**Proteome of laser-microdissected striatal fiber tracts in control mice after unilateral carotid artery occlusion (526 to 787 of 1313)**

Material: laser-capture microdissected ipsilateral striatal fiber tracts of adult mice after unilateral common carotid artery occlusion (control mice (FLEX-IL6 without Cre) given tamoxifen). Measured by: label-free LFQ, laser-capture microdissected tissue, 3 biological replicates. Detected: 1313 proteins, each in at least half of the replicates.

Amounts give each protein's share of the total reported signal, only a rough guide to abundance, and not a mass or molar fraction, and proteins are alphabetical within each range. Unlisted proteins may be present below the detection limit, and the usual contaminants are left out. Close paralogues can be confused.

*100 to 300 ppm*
Ahcyl1 (S-adenosylhomocysteine hydrolase-like protein 1); Aldh1l1 (Cytosolic 10-formyltetrahydrofolate dehydrogenase); Aldh6a1 (Methylmalonate-semialdehyde/malonate-semialdehyde dehydrogenase [acylating], mitochondrial); Ap1b1 (AP-1 complex subunit beta-1); Arpc4 (Actin-related protein 2/3 complex subunit 4); Arpc5l (Actin-related protein 2/3 complex subunit 5-like protein); Arpp21 (cAMP-regulated phosphoprotein 21); Atp2b3 (Calcium-transporting ATPase); Bsn (Protein bassoon); C1qbp (Complement component 1 Q subcomponent-binding protein, mitochondrial); Cct7 (T-complex protein 1 subunit eta); Cd81 (CD81 antigen); Clu (Clusterin); Cmpk1 (UMP-CMP kinase); Cndp2 (Cytosolic non-specific dipeptidase); Ctbp1 (C-terminal-binding protein 1); Ctsb (Cathepsin B); Cyrib (CYFIP-related Rac1 interactor B); Dctn1 (Dynactin subunit 1).
Dmtn (Dematin); Dnaja2 (DnaJ homolog subfamily A member 2); Dnm3 (Dynamin-3); Dpysl4 (Dihydropyrimidinase-related protein 4); Dusp3 (Dual specificity protein phosphatase 3); Eef1b (Elongation factor 1-beta); Eif5a/Eif5a2 (Eukaryotic translation initiation factor 5A-1); Elob (Elongin-B); Esd (S-formylglutathione hydrolase); Etfa (Electron transfer flavoprotein subunit alpha, mitochondrial); Gatd3 (Glutamine amidotransferase-like class 1 domain-containing protein 3, mitochondrial); Gmfb (Glia maturation factor beta); Gnai2 (Guanine nucleotide-binding protein G(i) subunit alpha-2); H1-5 (Histone H1.5); H2bu2/H2bc26 (H2B.U histone 2); Hmgn2 (Non-histone chromosomal protein HMG-17); Hnrnpd (Heterogeneous nuclear ribonucleoprotein D0); Hnrnph2 (Heterogeneous nuclear ribonucleoprotein H2); Homer1 (Homer protein homolog 1).
Hpcal4 (Hippocalcin-like protein 4); Idh3g (Isocitrate dehydrogenase [NAD] subunit gamma 1, mitochondrial); Kpnb1 (Importin subunit beta-1); Mtch2 (Mitochondrial carrier homolog 2); Ncald (Neurocalcin-delta); Ncam2 (Neural cell adhesion molecule 2); Nckap1 (Nck-associated protein 1); Ndufs2 (NADH dehydrogenase [ubiquinone] iron-sulfur protein 2, mitochondrial); Ndufs5 (NADH dehydrogenase [ubiquinone] iron-sulfur protein 5); Ndufs6 (NADH dehydrogenase [ubiquinone] iron-sulfur protein 6, mitochondrial); Ndufv2 (NADH dehydrogenase [ubiquinone] flavoprotein 2, mitochondrial); Npm1 (Nucleophosmin); Ola1 (Obg-like ATPase 1); P4hb (Protein disulfide-isomerase); Pabpc1 (Polyadenylate-binding protein 1); Pcbp1 (Poly(rC)-binding protein 1); Pgrmc1 (Membrane-associated progesterone receptor component 1); Phyhip (Phytanoyl-CoA hydroxylase-interacting protein); Pip4k2b (Phosphatidylinositol 5-phosphate 4-kinase type-2 beta).
Ppp1r2 (Protein phosphatase inhibitor 2); Ppp5c (Serine/threonine-protein phosphatase 5); Psma2 (Proteasome subunit alpha type-2); Psma7 (Proteasome subunit alpha type-7); Rab3c (Ras-related protein Rab-3C); Ranbp1 (Ran-specific GTPase-activating protein); Rap2a (Ras-related protein Rap-2a); Rpl28 (Large ribosomal subunit protein eL28); Rpl3 (Large ribosomal subunit protein uL3); Rpl35 (Large ribosomal subunit protein uL29); Rpl5 (Large ribosomal subunit protein uL18); Rpl8 (Large ribosomal subunit protein uL2); Rps18 (Small ribosomal subunit protein uS13); Rps4x (Small ribosomal subunit protein eS4); S100a1 (Protein S100-A1); Scamp1 (Secretory carrier-associated membrane protein 1); Slc1a3 (Excitatory amino acid transporter 1); Slc25a22 (Mitochondrial glutamate carrier 1); Srcin1 (SRC kinase signaling inhibitor 1).
Tpt1 (Translationally-controlled tumor protein); Vapa (Vesicle-associated membrane protein-associated protein A); Vat1 (Synaptic vesicle membrane protein VAT-1 homolog).

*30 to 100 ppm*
Aars1 (Alanine--tRNA ligase, cytoplasmic); Abi1 (Abl interactor 1); Acot13 (Acyl-coenzyme A thioesterase 13); Actn2 (Alpha-actinin-2); Actn4 (Alpha-actinin-4); Actr1b (Beta-centractin); Actr3 (Actin-related protein 3); Acyp1 (Acylphosphatase-1); Adam22 (Disintegrin and metalloproteinase domain-containing protein 22); Adam23 (Disintegrin and metalloproteinase domain-containing protein 23); Adcy5 (Adenylate cyclase type 5); Adh5 (Alcohol dehydrogenase class-3); Adss1 (Adenylosuccinate synthetase isozyme 1); Ahcy (Adenosylhomocysteinase); Ank3 (Ankyrin 3, epithelial); Anln (Anillin); Ap2s1 (AP-2 complex subunit sigma); Arfgap1 (ADP-ribosylation factor GTPase-activating protein 1); Arl3 (ADP-ribosylation factor-like protein 3); Ass1 (Argininosuccinate synthase); Atp1b3 (Sodium/potassium-transporting ATPase subunit beta-3).
Atp5mk (ATP synthase F(0) complex subunit k, mitochondrial); Auh (Methylglutaconyl-CoA hydratase, mitochondrial); Bdh1 (D-beta-hydroxybutyrate dehydrogenase, mitochondrial); Bpnt1 (3'(2'),5'-bisphosphate nucleotidase 1); Bsg (Basigin); C1qb (Complement C1q subcomponent subunit B); Cadm4 (Cell adhesion molecule 4); Calb2 (Calretinin); Camk2g (Calcium/calmodulin-dependent protein kinase type II subunit gamma); Cd82 (CD82 antigen); Chchd3 (MICOS complex subunit Mic19); Chmp4b (Charged multivesicular body protein 4b); Clic4 (Chloride intracellular channel protein 4); Cnrip1 (CB1 cannabinoid receptor-interacting protein 1); Cops4 (COP9 signalosome complex subunit 4); Coro1c (Coronin-1C); Cst3 (Cystatin-C); Cstb (Cystatin-B); Dbn1 (Drebrin); Dbnl (Drebrin-like protein); Ddx5 (Probable ATP-dependent RNA helicase DDX5).
Diras2 (GTP-binding protein Di-Ras2); Dlg2 (Disks large homolog 2); Dmxl2 (DmX-like protein 2); Dnajc5 (DnaJ homolog subfamily C member 5); Dnajc6 (Auxilin); Dpp10 (Inactive dipeptidyl peptidase 10); Dync1i2 (Cytoplasmic dynein 1 intermediate chain 2); Dync1li1 (Cytoplasmic dynein 1 light intermediate chain 1); Eef1g (Elongation factor 1-gamma); Eif4a2 (Eukaryotic initiation factor 4A-II); Epn1 (Epsin-1); Etfb (Electron transfer flavoprotein subunit beta); Fah (Fumarylacetoacetase); Fis1 (Mitochondrial fission 1 protein); Fus (RNA-binding protein FUS); Gabarapl2 (Gamma-aminobutyric acid receptor-associated protein-like 2); Gng3 (Guanine nucleotide-binding protein G(I)/G(S)/G(O) subunit gamma-3); Gpd1l (Glycerol-3-phosphate dehydrogenase 1-like protein); Gphn (Gephyrin); Grhpr (Glyoxylate reductase/hydroxypyruvate reductase); Gstm5 (Glutathione S-transferase Mu 5).
Hadha (Trifunctional enzyme subunit alpha, mitochondrial); Hapln1 (Hyaluronan and proteoglycan link protein 1); Hdgfl3 (Hepatoma-derived growth factor-related protein 3); Hdhd2 (Haloacid dehalogenase-like hydrolase domain-containing protein 2); Hibadh (3-hydroxyisobutyrate dehydrogenase, mitochondrial); Hnrnpa0 (Heterogeneous nuclear ribonucleoprotein A0); Hnrnpc (Heterogeneous nuclear ribonucleoproteins C1/C2); Hnrnpr (Heterogeneous nuclear ribonucleoprotein Q); Hp1bp3 (Heterochromatin protein 1-binding protein 3); Idh2 (Isocitrate dehydrogenase [NADP], mitochondrial); Itpa (Inosine triphosphate pyrophosphatase); Itpr1 (Inositol 1,4,5-trisphosphate-gated calcium channel ITPR1); Kcnab2 (Voltage-gated potassium channel subunit beta-2); Kgd4 (Alpha-ketoglutarate dehydrogenase component 4); Kif21a (Kinesin-like protein KIF21A); Kif5c (Kinesin heavy chain isoform 5C); Letm1 (Mitochondrial proton/calcium exchanger protein); Lin7a (Protein lin-7 homolog A); Lnpk (Endoplasmic reticulum junction formation protein lunapark); Lxn (Latexin); Macroh2a1 (Core histone macro-H2A.1).
Map1lc3b (Microtubule-associated protein 1 light chain 3 beta); Mapk3 (Mitogen-activated protein kinase 3); Matr3 (Matrin-3); Mtco2 (Cytochrome c oxidase subunit 2); Myl12b/Myl9 (Myosin regulatory light chain 12B); Naca (Nascent polypeptide-associated complex subunit alpha); Nap1l4 (Nucleosome assembly protein 1-like 4); Ndufa12 (NADH dehydrogenase [ubiquinone] 1 alpha subcomplex subunit 12); Ndufa5 (NADH dehydrogenase [ubiquinone] 1 alpha subcomplex subunit 5); Ndufb3 (NADH dehydrogenase [ubiquinone] 1 beta subcomplex subunit 3); Ndufb7 (NADH dehydrogenase [ubiquinone] 1 beta subcomplex subunit 7); Ndufs3 (NADH dehydrogenase [ubiquinone] iron-sulfur protein 3, mitochondrial); Ndufs7 (NADH dehydrogenase [ubiquinone] iron-sulfur protein 7, mitochondrial); Nebl (LIM zinc-binding domain-containing Nebulette); Nedd8 (Ubiquitin-like protein NEDD8); Negr1 (Neuronal growth regulator 1); Nherf1 (Na(+)/H(+) exchange regulatory cofactor NHE-RF1); Nipsnap2 (Protein NipSnap homolog 2); Nono (Non-POU domain-containing octamer-binding protein); Nrcam (Neuronal cell adhesion molecule); Nudc (Nuclear migration protein nudC).
Ogdhl (2-oxoglutarate dehydrogenase-like, mitochondrial); Pc (Pyruvate carboxylase, mitochondrial); Pdap1 (28 kDa heat- and acid-stable phosphoprotein); Pdcd5 (Programmed cell death protein 5); Pde2a (cGMP-dependent 3',5'-cyclic phosphodiesterase); Penk (Proenkephalin-A); Pgm1 (Phosphoglucomutase-1); Pgm2l1 (Glucose 1,6-bisphosphate synthase); Phactr1 (Phosphatase and actin regulator 1); Pip4k2a (Phosphatidylinositol 5-phosphate 4-kinase type-2 alpha); Ppa1 (Inorganic pyrophosphatase); Ppib (Peptidyl-prolyl cis-trans isomerase B); Ppid (Peptidyl-prolyl cis-trans isomerase D); Ppp1cb (Serine/threonine-protein phosphatase PP1-beta catalytic subunit); Ppp1r9a (Neurabin-1); Prkcd (Protein kinase C delta type); Prnp (Major prion protein); Psip1 (PC4 and SFRS1-interacting protein); Psma1 (Proteasome subunit alpha type-1); Psma5 (Proteasome subunit alpha type-5); Psma6 (Proteasome subunit alpha type-6).
Psmb1 (Proteasome subunit beta type-1); Psmb5 (Proteasome subunit beta type-5); Psmb6 (Proteasome subunit beta type-6); Ptges3 (Prostaglandin E synthase 3); Rab1b (Ras-related protein Rab-1B); Rad23b (UV excision repair protein RAD23 homolog B); Rbmxl1 (RNA binding motif protein, X-linked-like-1); Rph3a (Rabphilin-3A); Rpl11 (Large ribosomal subunit protein uL5); Rpl13 (Large ribosomal subunit protein eL13); Rpl13a (Large ribosomal subunit protein uL13); Rpl14 (Large ribosomal subunit protein eL14); Rpl15 (Large ribosomal subunit protein eL15); Rpl19 (Large ribosomal subunit protein eL19); Rpl21 (Large ribosomal subunit protein eL21); Rpl23 (Large ribosomal subunit protein uL14); Rpl23a (Large ribosomal subunit protein uL23); Rpl24 (Large ribosomal subunit protein eL24); Rpl26 (Large ribosomal subunit protein uL24); Rpl27a (Large ribosomal subunit protein uL15); Rpl29 (Large ribosomal subunit protein eL29).
Rpl31 (Large ribosomal subunit protein eL31); Rpl32 (Large ribosomal subunit protein eL32); Rpl34 (Large ribosomal subunit protein eL34); Rps11 (Small ribosomal subunit protein uS17); Rps12 (Small ribosomal subunit protein eS12); Rps13 (Small ribosomal subunit protein uS15); Rps17 (Small ribosomal subunit protein eS17); Rps2 (Small ribosomal subunit protein uS5); Rps23 (Small ribosomal subunit protein uS12); Rps28 (Small ribosomal subunit protein eS28); Rps6 (Small ribosomal subunit protein eS6); Rps9 (Small ribosomal subunit protein uS4); Rpsa (Small ribosomal subunit protein uS2); Rufy3 (Protein RUFY3); S100a13 (Protein S100-A13); Septin9 (Septin-9); Serpinb1a (Leukocyte elastase inhibitor A); Sh3glb2 (Endophilin-B2); Slc12a5 (Solute carrier family 12 member 5); Slc17a7 (Vesicular glutamate transporter 1); Slc44a1 (Choline transporter-like protein 1).
Snrpd1 (Small nuclear ribonucleoprotein Sm D1); Spr (Sepiapterin reductase); St13 (Hsc70-interacting protein); Sumo2 (Small ubiquitin-related modifier 2); Sv2b (Synaptic vesicle glycoprotein 2B); Syngap1 (Ras/Rap GTPase-activating protein SynGAP); Tbca (Tubulin-specific chaperone A); Tpd52 (Tumor protein D52); Tpm3-rs7 (Tropomyosin 3, related sequence 7); Ube2l3 (Ubiquitin-conjugating enzyme E2 L3); Vapb (Vesicle-associated membrane protein-associated protein B); Vps35 (Vacuolar protein sorting-associated protein 35); Wars1 (Tryptophan--tRNA ligase, cytoplasmic); Wasf1 (Actin-binding protein WASF1); Wbp2 (WW domain-binding protein 2).